## Small molecules in raw yellow soybean (Glycine max) seeds by negative-mode reversed-phase LC-MS

Raw yellow soybeans were bought at grocery stores, freeze-dried and ground to powder. They were then profiled by reversed-phase LC-MS in negative ion mode. Soybeans are known for isoflavones, which are plant compounds that weakly mimic estrogen, and for triterpenoid saponins.

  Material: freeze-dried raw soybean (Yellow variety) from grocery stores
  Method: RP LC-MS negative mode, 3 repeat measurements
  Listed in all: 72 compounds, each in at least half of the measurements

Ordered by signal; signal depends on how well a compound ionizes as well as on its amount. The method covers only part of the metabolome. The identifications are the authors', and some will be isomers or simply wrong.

  Citric acid
  Daidzein
  Raffinose
  Linoleic acid
  Aconitic acid
  Sulfate (tentative)
  Daidzin
  FA 18:3
  Soyasaponin I
  Soyasaponin II
  Glycitin
  12,13-DiHOME
  Uridine
  9,10-DiHOME
  Naringenin
  Digalactosylglycerol (tentative)
  Pantothenic acid
  4-Hydroxycinnamic acid
  Soyasaponin III
  Oleoyl ethanolamide
  FA 14:2 (tentative)
  2-Methylcitric acid or Homocitric acid
  Phenylacetylaspartic acid
  6-Oxopiperidine-2-carboxylic acid
  Inosine
  Galactosylglycerol
  Gentisic acid
  N-Acetyltryptophan
  Syringic acid
  N-Acetylphenylalanine
  N-Acetylisoleucine
  Vanillic acid
  FA 10:1 (tentative)
  Glycerol
  LPG 16:0 (tentative)
  N-Acetylvaline
  FA 12:2 (tentative)
  Indolelactic acid
  2-Aminoadipic acid
  Xanthosine
  LPA 18:2 (tentative)
  4-Hydroxyphenyllactic acid
  FA 20:2
  Ferulic acid
  FA 16:2
  2-Hydroxy-3-methylvaleric acid
  N-Acetylleucine
  Sinapic acid
  N-Acetyltyrosine
  4-Hydroxybenzoic acid
  DGMG 16:0 (tentative)
  Dihydrokaempferol
  2-Hydroxyisocaproic acid
  N6-Succinyladenosine
  N-Acetylmethionine
  Octadecenedioic acid
  3-Hydroxyoctanoic acid
  Phosphoethanolamine
  Octadecadienedioic acid (tentative)
  LPG 18:2 (tentative)
  3-Hydroxysebacic acid
  O-Sulfotyrosine
  LPA 18:0
  FA 16:3
  FA 22:1
  NAD+
  S-Adenosylhomocysteine
  Pantoic acid
  3-Indoleglyoxylic acid
  5-Methyluridine
  Indole-3-carboxylic acid
  Octadecanedioic acid

Typical soy compounds stand out: the isoflavones daidzein, daidzin and glycitin, and soyasaponins I, II and III. Linoleic acid and its diol derivatives 9,10- and 12,13-DiHOME fit the oil-rich seed, and raffinose is a major seed oligosaccharide in legumes.